**Excretory–secretory proteins of Heligmosomoides polygyrus fourth-stage larvae from healthy and colitic mice (rows 1–235 of 470)**

Heligmosomoides polygyrus is a mouse intestinal nematode used as a model for human hookworm infection and for helminth therapy of inflammatory bowel disease. Fourth-stage larvae, separated by sex, were recovered from control mice or from mice given dextran sulphate sodium to induce colitis. They were then cultured in serum-free medium, and the proteins they released were collected over three days after the first day's collection was discarded. This page pools the male and female secretions from both host conditions.

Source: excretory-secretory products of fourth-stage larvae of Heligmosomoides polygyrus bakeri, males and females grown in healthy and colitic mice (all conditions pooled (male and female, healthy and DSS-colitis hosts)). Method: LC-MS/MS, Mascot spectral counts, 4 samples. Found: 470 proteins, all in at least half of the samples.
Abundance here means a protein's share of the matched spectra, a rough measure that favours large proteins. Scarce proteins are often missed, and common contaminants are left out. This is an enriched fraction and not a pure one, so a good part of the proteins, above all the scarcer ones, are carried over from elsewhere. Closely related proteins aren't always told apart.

1. HPBE_LOCUS3712 (GLOBIN domain-containing protein) — 5.2%
2. HPBE_LOCUS8956 (GLOBIN domain-containing protein) — 3.3%
3. HPBE_LOCUS23575 (Fatty-acid and retinol-binding protein 1) — 2.2%
4. HPBE_LOCUS14590 (GLOBIN domain-containing protein) — 2.2%
5. HPBE_LOCUS6202 (protein disulfide-isomerase) — 2.1%
6. crt (Calreticulin) — 1.8%
7. Q962H2 (Fatty-acid and retinol-binding protein 1) — 1.7%
8. HPBE_LOCUS208 (GLOBIN domain-containing protein) — 1.6%
9. HPBE_LOCUS7516 (Carboxylic ester hydrolase) — 1.4%
10. HPBE_LOCUS19274 (Enolase) — 1.3%
11. HPBE_LOCUS24191 (DUF148 domain-containing protein) — 1.3%
12. HPBE_LOCUS351 (SnoaL-like domain-containing protein) — 1.2%
13. HPBE_LOCUS18372 (protein disulfide-isomerase) — 1.2%
14. HPBE_LOCUS4590 (SCP domain-containing protein) — 1.2%
15. HPBE_LOCUS7986 (GLOBIN domain-containing protein) — 1.1%
16. HPBE_LOCUS24496 (thioredoxin-dependent peroxiredoxin) — 1.1%
17. HPBE_LOCUS8958 (GLOBIN domain-containing protein) — 1.1%
18. HPBE_LOCUS10162 (Salivary lipocalin) — 0.98%
19. HPBE_LOCUS2941 (SCP domain-containing protein) — 0.92%
20. HPBE_LOCUS15628 (Apyrase) — 0.84%
21. HPBE_LOCUS25670 (ShKT domain-containing protein) — 0.83%
22. HPBE_LOCUS13761 (14_3_3 domain-containing protein) — 0.83%
23. HPBE_LOCUS856 (Inhibitor_I29 domain-containing protein) — 0.76%
24. HPBE_LOCUS20066 (Actin) — 0.75%
25. HPBE_LOCUS688 (Globin domain-containing protein) — 0.74%
26. HPBE_LOCUS22110 (GLOBIN domain-containing protein) — 0.74%
27. HPBE_LOCUS12866 (Lipocln_cytosolic_FA-bd_dom domain-containing protein) — 0.69%
28. HPBE_LOCUS16152 (SCP domain-containing protein) — 0.69%
29. HPBE_LOCUS4802 (Peptidyl-prolyl cis-trans isomerase) — 0.65%
30. HPBE_LOCUS182 (Large ribosomal subunit protein uL10) — 0.6%
31. HPBE_LOCUS6223 (Nucleoside diphosphate kinase) — 0.6%
32. HPBE_LOCUS21819 (GLOBIN domain-containing protein) — 0.59%
33. HPBE_LOCUS19798 (GST N-terminal domain-containing protein) — 0.58%
34. HPBE_LOCUS15233 (Secreted protein) — 0.57%
35. HPBE_LOCUS19703 (SCP domain-containing protein) — 0.57%
36. ARI (Alarmin release inhibitor) — 0.56%
37. HPBE_LOCUS4776 (Peptidyl-prolyl cis-trans isomerase) — 0.56%
38. HPBE_LOCUS426 (DUF4794 domain-containing protein) — 0.55%
39. HPBE_LOCUS10558 (glutathione transferase) — 0.54%
40. HPBE_LOCUS19360 (FABP domain-containing protein) — 0.51%
41. HPBE_LOCUS10656 (Secreted protein) — 0.51%
42. HPBE_LOCUS18682 (Peptidyl-prolyl cis-trans isomerase) — 0.5%
43. HPBE_LOCUS23140 (Zinc metalloproteinase) — 0.5%
44. HPBE_LOCUS17638 (SCP domain-containing protein) — 0.49%
45. HPBE_LOCUS10165 (SCP domain-containing protein) — 0.48%
46. HPBE_LOCUS11975 (Ground-like domain-containing protein) — 0.47%
47. HPBE_LOCUS5844 (Apyrase) — 0.46%
48. HPBE_LOCUS7885 (Heat shock protein 90) — 0.46%
49. HPBE_LOCUS63 (DUF148 domain-containing protein) — 0.45%
50. HPBE_LOCUS14505 (C-type lectin domain-containing protein) — 0.45%
51. HPBE_LOCUS6698 (Nucleosome assembly protein 1-like 1) — 0.43%
52. HPBE_LOCUS11857 (Transthyretin-like family protein) — 0.43%
53. HPBE_LOCUS10163 (SCP domain-containing protein) — 0.43%
54. HPBE_LOCUS19354 (Fructose-bisphosphate aldolase) — 0.41%
55. HPBE_LOCUS11362 (Myosin-3) — 0.41%
56. HPBE_LOCUS10097 (Transmembrane cell adhesion receptor mua-3) — 0.4%
57. HPBE_LOCUS13415 (ZP domain-containing protein) — 0.4%
58. HPBE_LOCUS290 (Oncosphere protein) — 0.39%
59. HPBE_LOCUS767 (fumarate hydratase) — 0.39%
60. HPBE_LOCUS21146 (NAD(P)-bd_dom domain-containing protein) — 0.39%
61. HPBE_LOCUS12017 (EGF-like domain-containing protein) — 0.38%
62. HPBE_LOCUS7240 (Reticulocalbin-3) — 0.37%
63. HPBE_LOCUS4593 (SCP domain-containing protein) — 0.37%
64. HPBE_LOCUS8003 (Aspartyl protease inhibitor) — 0.37%
65. HPBE_LOCUS15579 (DNA-directed RNA polymerase) — 0.37%
66. HPBE_LOCUS16642 (Metalloendopeptidase) — 0.36%
67. HPBE_LOCUS9589 (Heat shock protein 70) — 0.36%
68. A8D2L1 (Tropomyosin) — 0.36%
69. HPBE_LOCUS18585 (SCP domain-containing protein) — 0.35%
70. HPBE_LOCUS13416 (EGF-like domain-containing protein) — 0.35%
71. HPBE_LOCUS16945 (Acetylcholinesterase) — 0.34%
72. HPBE_LOCUS9296 (Transthyretin-like family protein) — 0.34%
73. HPBE_LOCUS15075 (GLOBIN domain-containing protein) — 0.33%
74. HPBE_LOCUS12496 (Cystatin domain-containing protein) — 0.32%
75. HPBE_LOCUS21667 (SCP domain-containing protein) — 0.32%
76. HPBE_LOCUS9202 (Rab GDP dissociation inhibitor) — 0.31%
77. HPBE_LOCUS10154 (Piwi domain-containing protein) — 0.31%
78. HPBE_LOCUS6238 (legumain) — 0.31%
79. HPBE_LOCUS630 (Phosphatidylethanolamine-binding protein) — 0.31%
80. HPBE_LOCUS1750 (Carboxylic ester hydrolase) — 0.3%
81. HPBE_LOCUS9753 (SCP domain-containing protein) — 0.3%
82. HPBE_LOCUS20200 (SCP domain-containing protein) — 0.3%
83. HPBE_LOCUS1973 (Sushi domain-containing protein) — 0.29%
84. HPBE_LOCUS10213 (Tr-type G domain-containing protein) — 0.29%
85. HPBE_LOCUS16847 (Annexin) — 0.29%
86. HPBE_LOCUS4398 (SGNH domain-containing protein) — 0.28%
87. HPBE_LOCUS10164 (SCP domain-containing protein) — 0.27%
88. HPBE_LOCUS24235 (Saposin B-type domain-containing protein) — 0.27%
89. HPBE_LOCUS2567 (N-acetylmuramoyl-L-alanine amidase) — 0.27%
90. CPI (Cysteine protease inhibitor) — 0.27%
91. HPBE_LOCUS13057 (SCP domain-containing protein) — 0.26%
92. HPBE_LOCUS24284 (Histidine kinase/HSP90-like ATPase domain-containing protein) — 0.26%
93. HPBE_LOCUS9297 (Transthyretin-like family protein) — 0.26%
94. HPBE_LOCUS5595 (Profilin) — 0.26%
95. HPBE_LOCUS13571 (Sushi domain-containing protein) — 0.26%
96. HPBE_LOCUS20847 (EF-hand domain-containing protein) — 0.25%
97. HPBE_LOCUS7142 (Heat shock protein 70) — 0.25%
98. HPBE_LOCUS10742 (SCP domain-containing protein) — 0.25%
99. HPBE_LOCUS10476 (Galectin) — 0.25%
100. HPBE_LOCUS11953 (Galectin) — 0.24%
101. HPBE_LOCUS20202 (Glucose-6-phosphate isomerase) — 0.24%
102. HPBE_LOCUS10653 (Secreted protein) — 0.24%
103. Q9NJQ6 (glutathione transferase) — 0.24%
104. HPBE_LOCUS7581 (FABP domain-containing protein) — 0.24%
105. HPBE_LOCUS7969 (Peptidase_M13_N domain-containing protein) — 0.23%
106. HPBE_LOCUS10559 (glutathione transferase) — 0.22%
107. HPBE_LOCUS10201 (SCP domain-containing protein) — 0.22%
108. HPBE_LOCUS4419 (Sushi domain-containing protein) — 0.22%
109. HPBE_LOCUS8975 (BZIP domain-containing protein) — 0.22%
110. HPBE_LOCUS20394 (Superoxide dismutase) — 0.22%
111. HPBE_LOCUS4422 (Sushi domain-containing protein) — 0.22%
112. HPBE_LOCUS12042 (Phosphoenolpyruvate carboxykinase) — 0.22%
113. HPBE_LOCUS14156 (Transthyretin-like family protein) — 0.22%
114. HPBE_LOCUS12591 (Fatty-acid and retinol-binding protein 1) — 0.21%
115. HPBE_LOCUS18196 (Apyrase) — 0.21%
116. HPBE_LOCUS5979 (Tubulin beta chain) — 0.21%
117. HPBE_LOCUS26287 (Cytochrome c domain-containing protein) — 0.2%
118. HPBE_LOCUS8514 (Moesin/ezrin/radixin homolog 1) — 0.2%
119. HPBE_LOCUS2544 (Sushi domain-containing protein) — 0.2%
120. HPBE_LOCUS23390 (SCP domain-containing protein) — 0.2%, found in 3 of 4
121. HPBE_LOCUS13055 (EGF-like domain-containing protein) — 0.19%
122. HPBE_LOCUS19705 (SCP domain-containing protein) — 0.19%
123. HPBE_LOCUS4042 (Glyceraldehyde-3-phosphate dehydrogenase) — 0.19%
124. HPBE_LOCUS19359 (Peptidase_M13 domain-containing protein) — 0.19%
125. HPBE_LOCUS21180 (Peptidase_M13_N domain-containing protein) — 0.19%
126. HPBE_LOCUS6989 (CVNH domain-containing protein) — 0.19%
127. HPBE_LOCUS20431 (Phosphoglycerate kinase) — 0.19%
128. HPBE_LOCUS23162 (Histone H4) — 0.19%
129. HPBE_LOCUS14155 (Transthyretin-like family protein) — 0.18%
130. HPBE_LOCUS4313 (Sushi domain-containing protein) — 0.18%
131. HPBE_LOCUS10974 (Transthyretin-like family protein) — 0.18%
132. HPBE_LOCUS19050 (NADP-dependent oxidoreductase domain-containing protein) — 0.18%
133. HPBE_LOCUS20788 (Prothymosin alpha-like) — 0.17%
134. HPBE_LOCUS6372 (EF-hand domain-containing protein) — 0.17%
135. HPBE_LOCUS21151 (peptidylprolyl isomerase) — 0.17%
136. HPBE_LOCUS19016 (LLGL domain-containing protein) — 0.17%
137. HPBE_LOCUS24665 (glutathione transferase) — 0.17%
138. HPBE_LOCUS20419 (Col_cuticle_N domain-containing protein) — 0.16%
139. HPBE_LOCUS12102 (Pept_C1 domain-containing protein) — 0.16%
140. HPBE_LOCUS24200 (transketolase) — 0.16%
141. HPBE_LOCUS19325 (Glyco_trans_2-like domain-containing protein) — 0.16%
142. HPBE_LOCUS17755 (FABP domain-containing protein) — 0.16%
143. HPBE_LOCUS17348 (ShKT domain-containing protein) — 0.16%
144. HPBE_LOCUS7372 (SCP domain-containing protein) — 0.16%
145. HPBE_LOCUS3711 (ShKT domain-containing protein) — 0.16%
146. HPBE_LOCUS5306 (VWFA domain-containing protein) — 0.15%
147. HPBE_LOCUS4681 (Intermediate filament tail domain protein) — 0.15%
148. HPBE_LOCUS10155 (TFIIIC_sub6 domain-containing protein) — 0.15%
149. HPBE_LOCUS8849 (4-hydroxyphenylpyruvate dioxygenase) — 0.15%
150. HPBE_LOCUS8802 (Paramyosin) — 0.15%
151. HPBE_LOCUS20511 (Protein disulfide-isomerase A6 homolog) — 0.15%
152. HPBE_LOCUS22187 (Elongation factor 1-alpha) — 0.14%
153. HPBE_LOCUS12191 (Late embryogenesis abundant protein) — 0.14%
154. HPBE_LOCUS9434 (Sushi domain-containing protein) — 0.14%
155. HPBE_LOCUS16303 (Galectin) — 0.14%
156. HPBE_LOCUS13719 (Fumarylacetoacetase) — 0.14%
157. HPBE_LOCUS18691 (Thioredoxin domain-containing protein) — 0.14%
158. HPBE_LOCUS17612 (UCR_hinge domain-containing protein) — 0.14%
159. HPBE_LOCUS26498 (Annexin) — 0.14%
160. HPBE_LOCUS6143 (Protein disulfide-isomerase) — 0.13%
161. HPBE_LOCUS16606 (Gamma-glutamyltranspeptidase) — 0.13%
162. HPBE_LOCUS6647 (D-lactate dehydratase) — 0.13%
163. HPBE_LOCUS7684 (Mitochondrial fission 1 protein) — 0.13%
164. HPBE_LOCUS26383 (Transthyretin-like family protein) — 0.13%
165. HPBE_LOCUS4295 (Transthyretin-like family protein) — 0.13%, found in 3 of 4
166. HPBE_LOCUS13620 (Transthyretin-like family protein) — 0.13%
167. HPBE_LOCUS9231 (Mesencephalic astrocyte-derived neurotrophic factor homolog) — 0.12%
168. HPBE_LOCUS11501 (Intermediate filament protein A) — 0.12%
169. HPBE_LOCUS12570 (ADF-H domain-containing protein) — 0.12%
170. HPBE_LOCUS560 (Cystatin domain-containing protein) — 0.12%, found in 3 of 4
171. HPBE_LOCUS26675 (Sushi domain-containing protein) — 0.12%
172. HPBE_LOCUS9470 (inorganic diphosphatase) — 0.12%
173. HPBE_LOCUS11751 (Eukaryotic translation initiation factor 5A) — 0.12%
174. HPBE_LOCUS24091 (Pept_C1 domain-containing protein) — 0.12%
175. HPBE_LOCUS14986 (Thioredoxin domain-containing protein) — 0.12%
176. HPBE_LOCUS4732 (FAD_binding_3 domain-containing protein) — 0.12%
177. HPBE_LOCUS13512 (C1q domain-containing protein) — 0.12%
178. HPBE_LOCUS7351 (Heat shock protein 60) — 0.12%
179. HPBE_LOCUS17529 (SERPIN domain-containing protein) — 0.11%
180. HPBE_LOCUS325 (TipAS domain-containing protein) — 0.11%
181. HPBE_LOCUS2782 (Annexin) — 0.11%
182. HPBE_LOCUS7020 (NAC-A/B domain-containing protein) — 0.11%
183. HPBE_LOCUS23422 (Zinc metalloproteinase) — 0.11%
184. HPBE_LOCUS22048 (ShKT domain-containing protein) — 0.11%
185. HPBE_LOCUS18023 (Transthyretin-like family protein) — 0.11%
186. HPBE_LOCUS20700 (SCP domain-containing protein) — 0.11%
187. HPBE_LOCUS697 (FAS1 domain-containing protein) — 0.11%
188. HPBE_LOCUS7136 (Transthyretin-like family protein) — 0.11%
189. HPBE_LOCUS14784 (PAZ domain-containing protein) — 0.11%
190. HPBE_LOCUS2294 (Lipocln_cytosolic_FA-bd_dom domain-containing protein) — 0.11%
191. HPBE_LOCUS16109 (NTR domain-containing protein) — 0.11%
192. HPBE_LOCUS15787 (Sulfhydryl oxidase) — 0.11%
193. HPBE_LOCUS9714 (Ground-like domain-containing protein) — 0.11%
194. HPBE_LOCUS22196 (FABP domain-containing protein) — 0.11%
195. HPBE_LOCUS19175 (Inhibitor_I29 domain-containing protein) — 0.11%, found in 3 of 4
196. HPBE_LOCUS12857 (Transthyretin-like family protein) — 0.11%
197. HPBE_LOCUS23833 (SCP domain-containing protein) — 0.1%
198. HPBE_LOCUS13276 (DUF148 domain-containing protein) — 0.1%
199. HPBE_LOCUS17655 (Ground-like domain-containing protein) — 0.1%
200. HPBE_LOCUS6193 (ZP domain-containing protein) — 0.1%, found in 3 of 4
201. HPBE_LOCUS18281 (Lactate/malate dehydrogenase C-terminal domain-containing protein) — 0.1%
202. HPBE_LOCUS10981 (DB domain-containing protein) — 0.1%
203. HPBE_LOCUS10477 (Uncharacterized protein) — 0.1%
204. HPBE_LOCUS12981 (Elongation factor 1-beta) — 0.1%
205. HPBE_LOCUS9300 (Glutamate dehydrogenase) — 0.1%, found in 3 of 4
206. HPBE_LOCUS819 (Fructose-1,6-bisphosphatase 1) — 0.1%, found in 3 of 4
207. HPBE_LOCUS16585 (Neprilysin) — 0.099%
208. HPBE_LOCUS19365 (ZnMc domain-containing protein) — 0.099%
209. HPBE_LOCUS24839 (Galectin) — 0.097%
210. HPBE_LOCUS24624 (Polyubiquitin) — 0.096%
211. HPBE_LOCUS21300 (Sushi domain-containing protein) — 0.094%
212. HPBE_LOCUS19704 (SCP domain-containing protein) — 0.094%
213. HPBE_LOCUS23787 (GLOBIN domain-containing protein) — 0.093%
214. HPBE_LOCUS15304 (Malate dehydrogenase) — 0.093%
215. HPBE_LOCUS11387 (TEP1-F) — 0.092%
216. HPBE_LOCUS12872 (Salivary lipocalin) — 0.092%
217. HPBE_LOCUS6448 (DUF4440 domain-containing protein) — 0.09%
218. HPBE_LOCUS1603 (Nuclear disruption protein) — 0.09%
219. HPBE_LOCUS4509 (Rab proteins geranylgeranyltransferase component A) — 0.089%
220. HPBE_LOCUS17290 (Alpha-1,4 glucan phosphorylase) — 0.088%
221. HPBE_LOCUS18635 (Calmodulin) — 0.088%
222. HPBE_LOCUS5231 (Actin) — 0.088%
223. HPBE_LOCUS22394 (Uncharacterized protein) — 0.088%
224. HPBE_LOCUS8613 (SCP domain-containing protein) — 0.088%
225. HPBE_LOCUS12894 (SCP domain-containing protein) — 0.088%
226. HPBE_LOCUS25855 (L-dopachrome isomerase) — 0.088%
227. HPBE_LOCUS13205 (Galectin) — 0.085%, found in 3 of 4
228. HPBE_LOCUS14078 (Sushi domain-containing protein) — 0.084%
229. HPBE_LOCUS21137 (Uncharacterized protein) — 0.08%
230. HPBE_LOCUS9890 (Col_cuticle_N domain-containing protein) — 0.079%
231. HPBE_LOCUS6469 (Aspartate aminotransferase) — 0.079%
232. HPBE_LOCUS22825 (Ubiquitin-fold modifier 1) — 0.079%
233. HPBE_LOCUS16608 (Uncharacterized protein) — 0.079%
234. HPBE_LOCUS20030 (arginine kinase) — 0.076%
235. HPBE_LOCUS22993 (Apyrase) — 0.076%

Several globin-domain proteins, fatty-acid and retinol-binding proteins, SCP-domain (venom allergen-like) proteins, apyrases, an alarmin release inhibitor and a ShKT-domain protein rank high, which fits the known immunomodulatory secretome of this parasite. Cytosolic proteins such as enolase, actin, 14-3-3 and a ribosomal protein also appear and may come from leakage or damaged larvae. Values are each protein's share of all spectra in the pooled secretions, not absolute amounts. Because spectra were matched only to nematode sequences, any mouse proteins carried over from the host would not be detected.